**Candida albicans RPS25B, Small ribosomal subunit protein eS25**

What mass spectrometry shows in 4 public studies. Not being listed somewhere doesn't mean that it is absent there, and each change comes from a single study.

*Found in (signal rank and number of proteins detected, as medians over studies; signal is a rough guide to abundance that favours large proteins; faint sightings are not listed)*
cultured cells; rank 120 of 3600 (3 studies, 69 to 160)
bone marrow-derived macrophages (Mus musculus with Candida albicans); rank 520 of 9300 (1 study)

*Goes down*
Lee medium vs YNB minimal medium — Candida albicans SC5314 cells — 2-fold (n=4)
gid5 deletion vs wild type — Candida albicans cells — 1.5-fold (n=3)